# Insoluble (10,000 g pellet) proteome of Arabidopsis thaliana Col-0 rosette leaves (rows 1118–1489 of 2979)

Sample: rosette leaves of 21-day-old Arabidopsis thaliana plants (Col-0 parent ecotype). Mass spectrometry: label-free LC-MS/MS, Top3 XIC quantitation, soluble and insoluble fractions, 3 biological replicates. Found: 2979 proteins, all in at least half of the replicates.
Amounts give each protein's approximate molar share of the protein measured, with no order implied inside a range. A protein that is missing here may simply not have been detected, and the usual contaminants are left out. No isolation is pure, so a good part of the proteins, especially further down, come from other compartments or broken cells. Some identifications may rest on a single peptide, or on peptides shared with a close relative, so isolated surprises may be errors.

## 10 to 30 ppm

| symbol | protein id | name |
| --- | --- | --- |
| ABC1K1 | Q8RWG1 | Protein ACTIVITY OF BC1 COMPLEX KINASE 1, chloroplastic |
| ABCB25 | Q9LVM1 | ABC transporter B family member 25, mitochondrial |
| ABCB28 | Q8LPQ6 | ABC transporter B family member 28 |
| ABCF1 | Q9FJH6 | ABC transporter F family member 1 |
| ABCF4 | Q9M1H3 | ABC transporter F family member 4 |
| ABCI7 | Q9LQK7 | Protein ABCI7, chloroplastic |
| ACA8 | Q9LF79 | Calcium-transporting ATPase 8, plasma membrane-type |
| ACC1 | Q38970 | Acetyl-CoA carboxylase 1 |
| ACLA-3 | O80526 | ATP-citrate synthase alpha chain protein 3 |
| ACLB-1 | Q9C522 | ATP-citrate synthase beta chain protein 1 |
| ACO4 | Q06588 | 1-aminocyclopropane-1-carboxylate oxidase 4 |
| ACS | B9DGD6 | Acetyl-coenzyme A synthetase, chloroplastic/glyoxysomal |
| ADK2 | Q9LZG0 | Adenosine kinase 2 |
| AHASS1 | Q93YZ7 | Acetolactate synthase small subunit 1, chloroplastic |
| AKHSDH1 | Q9SA18 | Bifunctional aspartokinase/homoserine dehydrogenase 1, chloroplastic |
| ALDH10A8 | Q9S795 | Aminoaldehyde dehydrogenase ALDH10A8, chloroplastic |
| ALDH6B2 | Q0WM29 | Methylmalonate-semialdehyde dehydrogenase [acylating], mitochondrial |
| APF2 | Q9LNJ3 | Aspartyl protease family protein 2 |
| APP1 | F4JQH3 | Aminopeptidase P1 |
| APR2 | P92981 | 5'-adenylylsulfate reductase 2, chloroplastic |
| APT1 | P31166 | Adenine phosphoribosyltransferase 1, chloroplastic |
| ARD3 | Q8W108 | Acireductone dioxygenase 3 |
| ASPG1 | Q9LS40 | Protein ASPARTIC PROTEASE IN GUARD CELL 1 |
| At1g02150 | Q8LPS6 | Pentatricopeptide repeat-containing protein At1g02150 |
| At1g30630 | Q9SA78 | Coatomer subunit epsilon-1 |
| At1g31850 | Q9C6S7 | Probable methyltransferase PMT20 |
| At1g32220 | Q9FVR6 | Uncharacterized protein At1g32220, chloroplastic |
| At1g33040 | Q8LGC6 | Nascent polypeptide-associated complex subunit alpha-like protein 5 |
| At1g43560 | Q8L7S9 | Thioredoxin Y2, chloroplastic |
| At1g62020 | Q94A40 | Coatomer subunit alpha-1 |
| At1g64710 | Q8VZ49 | Alcohol dehydrogenase-like 4 |
| At1g66100 | Q9C8D6 | Probable thionin-2.4 |
| At1g66430 | Q9C524 | Probable fructokinase-6, chloroplastic |
| At1g71810 | Q94BU1 | Uncharacterized aarF domain-containing protein kinase At1g71810, chloroplastic |
| At1g77840 | Q9S825 | Probable eukaryotic translation initiation factor 5-2 |
| At2g20760 | Q9SKU1 | Clathrin light chain 1 |
| At2g21160 | P45434 | Translocon-associated protein subunit alpha |
| At2g33255 | Q8RYE9 | Haloacid dehalogenase-like hydrolase domain-containing protein At2g33255 |
| At2g34160 | O22969 | Uncharacterized protein At2g34160 |
| At2g37470 | Q9ZUS0 | Histone H2B.4 |
| At2g37990 | Q9SH88 | Ribosome biogenesis regulatory protein homolog |
| At2g47060 | O80719 | Probable receptor-like protein kinase At2g47060 |
| At2g47380 | O22912 | Probable cytochrome c oxidase subunit 5C-1 |
| At3g04600 | Q9SR15 | Tryptophan--tRNA ligase, cytoplasmic |
| At3g04930 | Q9CAV7 | Probable transcription factor At3g04930 |
| At3g09480 | Q9SF55 | Histone H2B.5 |
| At3g12260 | Q9LHI0 | NADH dehydrogenase [ubiquinone] 1 alpha subcomplex subunit 6 |
| At3g12800 | Q9LTV6 | Peroxisomal 2,4-dienoyl-CoA reductase [(3E)-enoyl-CoA-producing] |
| At3g15980 | Q8L828 | Coatomer subunit beta'-3 |
| At3g20670 | Q9LHQ5 | Probable histone H2A.2 |
| At3g24170 | P48641 | Glutathione reductase, cytosolic |
| At3g57050 | P53780 | Cystathionine beta-lyase, chloroplastic |
| At4g01037 | A0MFS5 | Protein WHAT'S THIS FACTOR 1 homolog, chloroplastic |
| At4g09670 | Q9SZ83 | Uncharacterized oxidoreductase At4g09670 |
| At4g15545 | Q93W28 | Uncharacterized protein At4g15545 |
| At4g17560 | Q8W463 | Large ribosomal subunit protein bL19cz |
| At4g18970 | Q93YW8 | GDSL esterase/lipase At4g18970 |
| At4g28440 | O49453 | Uncharacterized protein At4g28440 |
| At4g28780 | Q9SVU5 | GDSL esterase/lipase At4g28780 |
| At4g29120 | Q9SZE1 | Probable 3-hydroxyisobutyrate dehydrogenase-like 1, mitochondrial |
| At4g29670 | Q8LCT3 | Thioredoxin-like 2-2, chloroplastic |
| At4g33500 | Q93V88 | Probable protein phosphatase 2C 62 |
| At4g33760 | F4JJT9 | Aspartate--tRNA ligase, chloroplastic/mitochondrial |
| At5g06830 | Q9FG23 | CDK5RAP3 protein homolog |
| At5g08300 | P68209 | Succinate--CoA ligase [ADP-forming] subunit alpha-1, mitochondrial |
| At5g10920 | Q9LEU8 | Argininosuccinate lyase, chloroplastic |
| At5g13980 | Q8LPJ3 | Probable alpha-mannosidase At5g13980 |
| At5g16400 | Q9XFH9 | Thioredoxin F2, chloroplastic |
| At5g16590 | Q9FMD7 | Probable inactive receptor kinase At5g16590 |
| At5g37970 | Q9FKD0 | Probable S-adenosylmethionine-dependent methyltransferase At5g37970 |
| At5g46580 | Q9LS25 | Pentatricopeptide repeat-containing protein At5g46580, chloroplastic |
| At5g47030 | Q96252 | ATP synthase subunit delta', mitochondrial |
| At5g52970 | Q9LVV5 | Thylakoid lumenal 15.0 kDa protein 2, chloroplastic |
| At5g55070 | Q9FLQ4 | Dihydrolipoyllysine-residue succinyltransferase component of 2-oxoglutarate dehydrogenase complex 1, mitochondrial |
| At5g64816 | Q8L8Q8 | Uncharacterized protein At5g64816 |
| At5g66470 | Q8VZ74 | GTPase ERA-like, chloroplastic |
| ATHX | Q8LD49 | Thioredoxin X, chloroplastic |
| ATJ13 | Q39079 | Chaperone protein dnaJ 13 |
| ATP4 | Q04613 | ATP synthase protein MI25 |
| ATR1 | Q9SB48 | NADPH--cytochrome P450 reductase 1 |
| BAM1 | Q9LIR6 | Beta-amylase 1, chloroplastic |
| BCAT4 | Q9LE06 | Methionine aminotransferase BCAT4 |
| BFRUCT4 | Q39041 | Acid beta-fructofuranosidase 4, vacuolar |
| BGAL8 | Q9SCV4 | Beta-galactosidase 8 |
| BHLH155 | Q58G01 | Transcription factor bHLH155 |
| BIP1 | Q9LKR3 | Heat shock 70 kDa protein BIP1 |
| BPA1 | Q9LFD5 | Binding partner of ACD11 1 |
| BXL1 | Q9FGY1 | Beta-D-xylosidase 1 |
| CB5LP | O22704 | Cytochrome B5-like protein |
| CCR1 | Q9S9N9 | Cinnamoyl-CoA reductase 1 |
| CESA3 | Q941L0 | Cellulose synthase A catalytic subunit 3 [UDP-forming] |
| CGS1 | P55217 | Cystathionine gamma-synthase 1, chloroplastic |
| CHI1 | P41088 | Chalcone--flavanone isomerase 1 |
| CHL | Q9STS7 | Chloroplastic lipocalin |
| CHLG | Q38833 | Chlorophyll synthase, chloroplastic |
| CHR11 | Q8RWY3 | ISWI chromatin-remodeling complex ATPase CHR11 |
| CITRX | Q9M7X9 | Thioredoxin-like protein CITRX, chloroplastic |
| CLC-A | P92941 | Chloride channel protein CLC-a |
| CLMP1 | O48802 | Protein CLMP1 |
| CLO | Q9LNC5 | 110 kDa U5 small nuclear ribonucleoprotein component CLO |
| CLPP6 | Q9SAA2 | ATP-dependent Clp protease proteolytic subunit 6, chloroplastic |
| CML14 | Q8VZ50 | Probable calcium-binding protein CML14 |
| COPT5 | Q93VM8 | Copper transporter 5 |
| COX5B-1 | Q9LW15 | Cytochrome c oxidase subunit 5b-1, mitochondrial |
| COX5B-2 | Q9SSB8 | Cytochrome c oxidase subunit 5b-2, mitochondrial |
| CP31B | Q9FGS0 | RNA-binding protein CP31B, chloroplastic |
| CPN60B3 | C0Z361 | Chaperonin 60 subunit beta 3, chloroplastic |
| CRLK1 | Q9FIU5 | Calcium/calmodulin-regulated receptor-like kinase 1 |
| CSI1 | F4IIM1 | Protein CELLULOSE SYNTHASE INTERACTIVE 1 |
| CSP1 | O65639 | Cold shock protein 1 |
| CSP3 | Q94C69 | Cold shock domain-containing protein 3 |
| CXE12 | Q9SMN0 | Probable carboxylesterase 12 |
| CYC1-2 | Q9FKS5 | Cytochrome c1 2, heme protein, mitochondrial |
| CYN | O22683 | Cyanate hydratase |
| CYOP | Q949P2 | Probable cytosolic oligopeptidase A |
| CYP18-1 | Q9LPC7 | Peptidyl-prolyl cis-trans isomerase CYP18-1 |
| CYP19-3 | Q38867 | Peptidyl-prolyl cis-trans isomerase CYP19-3 |
| CYP37 | P82869 | Peptidyl-prolyl cis-trans isomerase CYP37, chloroplastic |
| CYTC-1 | O23138 | Cytochrome c-1 |
| D2HGDH | O23240 | D-2-hydroxyglutarate dehydrogenase, mitochondrial |
| DAPB1 | O80574 | 4-hydroxy-tetrahydrodipicolinate reductase 1, chloroplastic |
| DEGP8 | Q9LU10 | Protease Do-like 8, chloroplastic |
| DELTA-ADR | Q9C744 | AP-3 complex subunit delta |
| DHS1 | P29976 | Phospho-2-dehydro-3-deoxyheptonate aldolase 1, chloroplastic |
| DIT1 | Q9LXV3 | Dicarboxylate transporter 1, chloroplastic |
| DJA6 | Q9SJZ7 | Chaperone protein dnaJ A6, chloroplastic |
| DSP4 | Q9FEB5 | Phosphoglucan phosphatase DSP4, chloroplastic |
| DVR | Q1H537 | Divinyl chlorophyllide a 8-vinyl-reductase, chloroplastic |
| DXS | Q38854 | 1-deoxy-D-xylulose-5-phosphate synthase, chloroplastic |
| EDD1 | Q8L785 | Glycine--tRNA ligase, chloroplastic/mitochondrial 2 |
| EIF2B | Q41969 | Eukaryotic translation initiation factor 2 subunit beta |
| EIF4B2 | Q9SAD7 | Eukaryotic translation initiation factor 4B2 |
| EIF4B3 | Q9SZP8 | Eukaryotic translation initiation factor 4B3 |
| EIF6-2 | Q9M060 | Eukaryotic translation initiation factor 6-2 |
| EMB1027 | O23247 | Arginine--tRNA ligase, chloroplastic/mitochondrial |
| EMB2369 | Q9XEA0 | Leucine--tRNA ligase, chloroplastic/mitochondrial |
| ENO1 | Q9C9C4 | Enolase 1, chloroplastic |
| ENODL14 | Q9SK27 | Early nodulin-like protein 14 |
| ERDJ2A | Q0WT48 | DnaJ protein ERDJ2A |
| ERDJ3B | Q9LZK5 | DnaJ protein ERDJ3B |
| FAD6 | P46312 | Omega-6 fatty acid desaturase, chloroplastic |
| FAP1 | Q9M1X2 | Fatty-acid-binding protein 1 |
| FAX2 | Q94A32 | Protein FATTY ACID EXPORT 2, chloroplastic |
| FAX3 | Q9ZVH7 | Protein FATTY ACID EXPORT 3, chloroplastic |
| FC2 | O04921 | Ferrochelatase-2, chloroplastic |
| FDC1 | O23344 | Ferredoxin C 1, chloroplastic |
| FIP1 | Q9SE96 | GEM-like protein 1 |
| FKFBP | Q9MB58 | 6-phosphofructo-2-kinase/fructose-2,6-bisphosphatase |
| FLA2 | Q9SU13 | Fasciclin-like arabinogalactan protein 2 |
| FLN2 | F4I0K2 | Fructokinase-like 2, chloroplastic |
| FTSZ1 | Q42545 | Cell division protein FtsZ homolog 1, chloroplastic |
| FTSZ2-1 | O82533 | Cell division protein FtsZ homolog 2-1, chloroplastic |
| FUM1 | P93033 | Fumarate hydratase 1, mitochondrial |
| GDH2 | Q38946 | Glutamate dehydrogenase 2 |
| GDI1 | Q96254 | Guanosine nucleotide diphosphate dissociation inhibitor 1 |
| GDPDL4 | Q9FJ62 | Glycerophosphodiester phosphodiesterase GDPDL4 |
| GGP1 | Q9M0A7 | Gamma-glutamyl peptidase 1 |
| GLCAK1 | Q93ZC9 | Glucuronokinase 1 |
| GPAT9 | Q8GWG0 | Glycerol-3-phosphate acyltransferase 9 |
| GPX5 | Q9LYB4 | Probable glutathione peroxidase 5 |
| GRF7 | Q96300 | 14-3-3-like protein GF14 nu |
| GRXC1 | Q8L8T2 | Glutaredoxin-C1 |
| GRXC4 | Q8LFQ6 | Glutaredoxin-C4 |
| GRXS15 | Q8LBK6 | Monothiol glutaredoxin-S15, mitochondrial |
| GRXS16 | Q8H7F6 | Bifunctional monothiol glutaredoxin-S16, chloroplastic |
| GRXS17 | Q9ZPH2 | Monothiol glutaredoxin-S17 |
| HCF101 | Q6STH5 | Fe-S cluster assembly factor HCF101, chloroplastic |
| HCF164 | O23166 | Thioredoxin-like protein HCF164, chloroplastic |
| HDT2 | Q56WH4 | Histone deacetylase HDT2 |
| HEMA1 | P42804 | Glutamyl-tRNA reductase 1, chloroplastic |
| HISN8 | Q9C5U8 | Histidinol dehydrogenase, chloroplastic |
| HMA1 | Q9M3H5 | Probable cadmium/zinc-transporting ATPase HMA1, chloroplastic |
| HO1 | O48782 | Heme oxygenase 1, chloroplastic |
| HOP2 | Q5XEP2 | Hsp70-Hsp90 organizing protein 2 |
| HOS1 | Q84JU6 | E3 ubiquitin-protein ligase HOS1 |
| HSP70-15 | F4HQD4 | Heat shock 70 kDa protein 15 |
| HSP90-3 | P51818 | Heat shock protein 90-3 |
| HXK1 | Q42525 | Hexokinase-1 |
| IAR4 | Q8H1Y0 | Pyruvate dehydrogenase E1 component subunit alpha-2, mitochondrial |
| IBI1 | Q9M084 | Aspartate--tRNA ligase 2, cytoplasmic |
| IDH1 | Q8LFC0 | Isocitrate dehydrogenase [NAD] regulatory subunit 1, mitochondrial |
| IDH5 | Q945K7 | Isocitrate dehydrogenase [NAD] catalytic subunit 5, mitochondrial |
| IF3-2 | O82234 | Translation initiation factor IF3-2, chloroplastic |
| ILA | F4I893 | Protein ILITYHIA |
| IMDH3 | Q9SA14 | 3-isopropylmalate dehydrogenase 3, chloroplastic |
| IPP1 | Q38929 | Isopentenyl-diphosphate Delta-isomerase I, chloroplastic |
| ISPD | P69834 | 2-C-methyl-D-erythritol 4-phosphate cytidylyltransferase, chloroplastic |
| ITPK1 | Q9SBA5 | Inositol-tetrakisphosphate 1-kinase 1 |
| KAS2 | Q9C9P4 | 3-oxoacyl-[acyl-carrier-protein] synthase II, chloroplastic |
| KAT5 | Q570C8 | 3-ketoacyl-CoA thiolase 5, peroxisomal |
| KEA1 | Q9ZTZ7 | K(+) efflux antiporter 1, chloroplastic |
| KOR | Q38890 | Endoglucanase 25 |
| LA1 | Q93ZV7 | La protein 1 |
| LACS9 | Q9CAP8 | Long chain acyl-CoA synthetase 9, chloroplastic |
| LHCA5 | Q9C639 | Photosystem I chlorophyll a/b-binding protein 5, chloroplastic |
| LOG8 | Q84MC2 | Cytokinin riboside 5'-monophosphate phosphoribohydrolase LOG8 |
| LPA1 | Q9SRY4 | Protein LOW PSII ACCUMULATION 1, chloroplastic |
| LQY1 | Q8GSJ6 | Protein disulfide-isomerase LQY1, chloroplastic |
| LRX4 | Q9LHF1 | Leucine-rich repeat extensin-like protein 4 |
| LYSA2 | Q94A94 | Diaminopimelate decarboxylase 2, chloroplastic |
| MBD10 | Q9XI36 | Methyl-CpG-binding domain-containing protein 10 |
| MDAR2 | Q93WJ8 | Monodehydroascorbate reductase 2 |
| MENB | Q8GYN9 | 1,4-dihydroxy-2-naphthoyl-CoA synthase, peroxisomal |
| MFP2 | Q9ZPI5 | Peroxisomal fatty acid beta-oxidation multifunctional protein MFP2 |
| MIRO1 | Q8RXF8 | Mitochondrial Rho GTPase 1 |
| ML3 | Q9FF98 | MD-2-related lipid-recognition protein 3 |
| MLP43 | Q9SSK5 | MLP-like protein 43 |
| MORF8 | Q9LKA5 | Multiple organellar RNA editing factor 8, chloroplastic/mitochondrial |
| MPC1 | Q949R9 | Mitochondrial pyruvate carrier 1 |
| MRSA2 | Q9LY15 | Peptide methionine sulfoxide reductase A2 |
| MSBP1 | Q9XFM6 | Membrane steroid-binding protein 1 |
| MSBP2 | Q9M2Z4 | Membrane steroid-binding protein 2 |
| MSI4 | O22607 | WD-40 repeat-containing protein MSI4 |
| MUR1 | P93031 | GDP-mannose 4,6 dehydratase 2 |
| NAD-ME2 | Q8L7K9 | NAD-dependent malic enzyme 2, mitochondrial |
| NAD7 | P93306 | NADH dehydrogenase [ubiquinone] iron-sulfur protein 2 |
| NAD9 | Q95748 | NADH dehydrogenase [ubiquinone] iron-sulfur protein 3 |
| NCL | Q8L636 | Sodium/calcium exchanger NCL |
| ndhK | P56756 | NAD(P)H-quinone oxidoreductase subunit K, chloroplastic |
| NEET | Q9FLI7 | CDGSH iron-sulfur domain-containing protein NEET |
| NFS2 | Q93WX6 | Cysteine desulfurase 1, chloroplastic |
| NLP3 | Q8RUF8 | Omega-amidase, chloroplastic |
| NMT1 | Q9LTR9 | Glycylpeptide N-tetradecanoyltransferase 1 |
| NMT2 | Q944H0 | Phosphoethanolamine N-methyltransferase 2 |
| NQR | Q9LK88 | NADPH:quinone oxidoreductase |
| NSF | Q9M0Y8 | Vesicle-fusing ATPase |
| NUA | A4GSN8 | Nuclear-pore anchor |
| OASC | Q43725 | Cysteine synthase, mitochondrial |
| OEP37 | O80565 | Outer envelope pore protein 37, chloroplastic |
| OEP64 | Q9LVH5 | Outer envelope protein 64, chloroplastic |
| OPR1 | Q8LAH7 | 12-oxophytodienoate reductase 1 |
| OVA1 | Q9M2T9 | Methionine--tRNA ligase, chloroplastic/mitochondrial |
| OVA2 | Q8RXK8 | Isoleucine--tRNA ligase, chloroplastic/mitochondrial |
| OVA4 | Q8RXE9 | Tryptophan--tRNA ligase, chloroplastic/mitochondrial |
| P4H10 | F4JZ24 | Probable prolyl 4-hydroxylase 10 |
| P4H4 | Q8LAN3 | Probable prolyl 4-hydroxylase 4 |
| P4H7 | Q8L970 | Probable prolyl 4-hydroxylase 7 |
| P67 | Q8GWE0 | Pentatricopeptide repeat-containing protein At4g16390, chloroplastic |
| PAA1 | O81146 | Proteasome subunit alpha type-6-A |
| PAF1 | P34066 | Proteasome subunit alpha type-1-A |
| PAL3 | P45725 | Phenylalanine ammonia-lyase 3 |
| PANK2 | Q8L5Y9 | Pantothenate kinase 2 |
| PAP2 | O49629 | Probable plastid-lipid-associated protein 2, chloroplastic |
| PAP4 | Q9LU85 | Probable plastid-lipid-associated protein 4, chloroplastic |
| PAT1 | Q02166 | Anthranilate phosphoribosyltransferase, chloroplastic |
| PATL2 | Q56ZI2 | Patellin-2 |
| PATL4 | Q94C59 | Patellin-4 |
| PBA1 | Q8LD27 | Proteasome subunit beta type-6 |
| PBE1 | O23717 | Proteasome subunit beta type-5-A |
| PCK1 | Q9T074 | Phosphoenolpyruvate carboxykinase (ATP) 1 |
| PCS1 | Q9S7Z3 | Glutathione gamma-glutamylcysteinyltransferase 1 |
| PDCB1 | Q9FNQ2 | PLASMODESMATA CALLOSE-BINDING PROTEIN 1 |
| PDF1A | Q9FV53 | Peptide deformylase 1A, chloroplastic/mitochondrial |
| PDF2.3 | Q9ZUL7 | Defensin-like protein 1 |
| PDIL1-2 | Q9SRG3 | Protein disulfide isomerase-like 1-2 |
| PDIL2-3 | O48773 | Protein disulfide-isomerase 2-3 |
| PER42 | Q9SB81 | Peroxidase 42 |
| PFD5 | P57742 | Prefoldin subunit 5 |
| PFP-BETA1 | Q8W4M5 | Pyrophosphate--fructose 6-phosphate 1-phosphotransferase subunit beta 1 |
| PGD3 | Q9FFR3 | 6-phosphogluconate dehydrogenase, decarboxylating 3, chloroplastic |
| PGL3 | Q84WW2 | 6-phosphogluconolactonase 3, chloroplastic |
| PGRL1A | Q8H112 | PGR5-like protein 1A, chloroplastic |
| PHB2 | Q9ZNT7 | Prohibitin-2, mitochondrial |
| PHB3 | O04331 | Prohibitin-3, mitochondrial |
| PHB6 | Q9SIL6 | Prohibitin-6, mitochondrial |
| PHOS32 | Q8VYN9 | Universal stress protein PHOS32 |
| PIP2-6 | Q9ZV07 | Probable aquaporin PIP2-6 |
| PK | Q8W1X2 | Pyridoxal kinase |
| PLAT1 | O65660 | PLAT domain-containing protein 1 |
| PLAT2 | Q9SIE7 | PLAT domain-containing protein 2 |
| PLC2 | Q39033 | Phosphoinositide phospholipase C 2 |
| PLSP1 | Q8H0W1 | Chloroplast processing peptidase |
| PME18 | Q1JPL7 | Pectinesterase/pectinesterase inhibitor 18 |
| PMI1 | Q9C8E6 | Protein PLASTID MOVEMENT IMPAIRED 1 |
| PNSB4 | Q8RXS1 | Photosynthetic NDH subunit of subcomplex B 4, chloroplastic |
| PP2AA1 | Q38845 | Serine/threonine-protein phosphatase 2A 65 kDa regulatory subunit A alpha isoform |
| PPA2 | P21216 | Soluble inorganic pyrophosphatase 2 |
| PPC3-1.2 | Q9SIU8 | Probable protein phosphatase 2C 20 |
| PPD4 | O49292 | PsbP domain-containing protein 4, chloroplastic |
| PPDK | O23404 | Pyruvate, phosphate dikinase 1, chloroplastic |
| PRA1B2 | Q9SIY7 | PRA1 family protein B2 |
| PRP19B | O22785 | Pre-mRNA-processing factor 19 homolog 2 |
| PRS4 | Q680A5 | Ribose-phosphate pyrophosphokinase 4 |
| PSAK | Q9SUI5 | Photosystem I reaction center subunit psaK, chloroplastic |
| PSAT1 | Q96255 | Phosphoserine aminotransferase 1, chloroplastic |
| PSL5 | Q9FN05 | Probable glucan 1,3-alpha-glucosidase |
| PTAC10 | F4JF21 | Protein PLASTID TRANSCRIPTIONALLY ACTIVE 10 |
| PUMP1 | O81845 | Mitochondrial uncoupling protein 1 |
| PUR2 | P52420 | Phosphoribosylamine--glycine ligase, chloroplastic |
| PXM16 | O22941 | Insulin-degrading enzyme-like 1, peroxisomal |
| PYRD | P32746 | Dihydroorotate dehydrogenase (quinone), mitochondrial |
| RABB1C | P92963 | Ras-related protein RABB1c |
| RACK1A | O24456 | Small ribosomal subunit protein RACK1z |
| RACK1B | Q9C4Z6 | Small ribosomal subunit protein RACK1y |
| RAD23D | Q84L30 | Ubiquitin receptor RAD23d |
| RANBP1A | Q9LMK7 | Ran-binding protein 1 homolog a |
| RGGA | O23523 | RGG repeats nuclear RNA binding protein A |
| RGP1 | Q9SRT9 | UDP-arabinopyranose mutase 1 |
| RH50 | Q8GUG7 | DEAD-box ATP-dependent RNA helicase 50 |
| RNC1 | Q9SZV0 | Ribonuclease III domain-containing protein RNC1, chloroplastic |
| RNP1 | Q8W034 | Heterogeneous nuclear ribonucleoprotein 1 |
| RPL10AC | P59231 | Large ribosomal subunit protein uL1x |
| rpl23-A | P61845 | Large ribosomal subunit protein uL23cz/uL23cy |
| RPL24A | Q42347 | Large ribosomal subunit protein eL24z |
| RPL27AB | Q9LR33 | Large ribosomal subunit protein uL15y |
| RPL27AC | P49637 | Large ribosomal subunit protein uL15x |
| RPL32B | Q9FHG2 | Large ribosomal subunit protein eL32y |
| rpl33 | P56796 | Large ribosomal subunit protein bL33c |
| RPL6C | Q9C9C5 | Large ribosomal subunit protein eL6x |
| RPL7D | Q9LHP1 | Large ribosomal subunit protein uL30w |
| RPN3A | Q9LNU4 | 26S proteasome non-ATPase regulatory subunit 3 homolog A |
| RPN5A | Q9FIB6 | 26S proteasome non-ATPase regulatory subunit 12 homolog A |
| rpoC1 | P56763 | DNA-directed RNA polymerase subunit beta' |
| RPP1B | O23095 | Large ribosomal subunit protein P1z |
| RPP1C | Q8LEQ0 | Large ribosomal subunit protein P1y |
| RPS11C | P42733 | Small ribosomal subunit protein uS17x |
| RPS19A | Q9SGA6 | Small ribosomal subunit protein eS19z |
| RPS26B | Q8LPJ7 | Small ribosomal subunit protein eS26z |
| RPS27D | Q8L953 | Small ribosomal subunit protein eS27w |
| RPS3C | Q9FJA6 | Small ribosomal subunit protein uS3x |
| RTNLB3 | Q9SH59 | Reticulon-like protein B3 |
| RZ1A | Q9LIN3 | Glycine-rich RNA-binding protein RZ1A |
| SBE2.2 | Q9LZS3 | 1,4-alpha-glucan-branching enzyme 2-2, chloroplastic/amyloplastic |
| SBT1.3 | Q9FLI4 | Subtilisin-like protease SBT1.3 |
| SBT1.6 | O49607 | Subtilisin-like protease SBT1.6 |
| SDH5 | Q9SX77 | Succinate dehydrogenase subunit 5, mitochondrial |
| SDR1 | Q9M2E2 | (+)-neomenthol dehydrogenase |
| SE | Q9ZVD0 | Serrate RNA effector molecule |
| SEC24A | Q9SFU0 | Protein transport protein SEC24 A |
| SKD1 | Q9ZNT0 | Protein SUPPRESSOR OF K(+) TRANSPORT GROWTH DEFECT 1 |
| SKU5 | Q9SU40 | Monocopper oxidase-like protein SKU5 |
| SLY1 | Q9SL48 | SEC1 family transport protein SLY1 |
| SMT2 | Q39227 | 24-methylenesterol C-methyltransferase 2 |
| SOT16 | Q9C9D0 | Cytosolic sulfotransferase 16 |
| SOT18 | Q9C9C9 | Cytosolic sulfotransferase 18 |
| SPDSYN2 | O48661 | Spermidine synthase 2 |
| SPT6 | A8MS85 | Transcription elongation factor SPT6 homolog |
| SR34A | A2RVS6 | Serine/arginine-rich splicing factor SR34A |
| STN7 | Q9S713 | Serine/threonine-protein kinase STN7, chloroplastic |
| STR11 | Q0WWT7 | Rhodanese-like domain-containing protein 11, chloroplastic |
| SUMO2 | Q9FLP6 | Small ubiquitin-related modifier 2 |
| SUS1 | P49040 | Sucrose synthase 1 |
| SYP132 | Q8VZU2 | Syntaxin-132 |
| TATB | Q9XH75 | Sec-independent protein translocase protein TATB, chloroplastic |
| TFCA | O04350 | Tubulin-folding cofactor A |
| TIC22 | Q9SZB2 | Protein TIC 22, chloroplastic |
| TIM22-2 | Q94EH2 | Chloroplastic import inner membrane translocase subunit TIM22-2 |
| TMK4 | Q9LK43 | Receptor-like kinase TMK4 |
| TMN1 | Q940G0 | Transmembrane 9 superfamily member 1 |
| TMN9 | Q9C5N2 | Transmembrane 9 superfamily member 9 |
| TOC132 | Q9SLF3 | Translocase of chloroplast 132, chloroplastic |
| TRN1 | Q8H0U4 | Transportin-1 |
| TUBB9 | P29517 | Tubulin beta-9 chain |
| TWN2 | P93736 | Valine--tRNA ligase, mitochondrial 1 |
| UCR1-2 | Q9LYR2 | Cytochrome b-c1 complex subunit Rieske-2, mitochondrial |
| UEV1D | Q9SVD7 | Ubiquitin-conjugating enzyme E2 variant 1D |
| UGT74B1 | O48676 | UDP-glycosyltransferase 74B1 |
| UGT74C1 | Q9SKC1 | UDP-glycosyltransferase 74C1 |
| UGT89C1 | Q9LNE6 | Flavonol 7-O-rhamnosyltransferase |
| UPL3 | Q6WWW4 | E3 ubiquitin-protein ligase UPL3 |
| VHA-B2 | Q9SZN1 | V-type proton ATPase subunit B2 |
| VHA-F | Q9ZQX4 | V-type proton ATPase subunit F |
| VHA-G2 | O82629 | V-type proton ATPase subunit G2 |
| VIP1 | F4J8C6 | Inositol hexakisphosphate and diphosphoinositol-pentakisphosphate kinase VIP1 |
| VLN2 | O81644 | Villin-2 |
| VLN3 | O81645 | Villin-3 |
| WDL2 | Q9ASW8 | Protein WVD2-like 2 |
| WLIM1 | Q94JX5 | LIM domain-containing protein WLIM1 |
| XK2 | Q949W8 | Xylulose kinase 2 |
| XTH32 | Q9SJL9 | Probable xyloglucan endotransglucosylase/hydrolase protein 32 |
| Y3IP1 | Q9LU01 | Ycf3-interacting protein 1, chloroplastic |
| YMF19 | P93303 | ATP synthase protein YMF19 |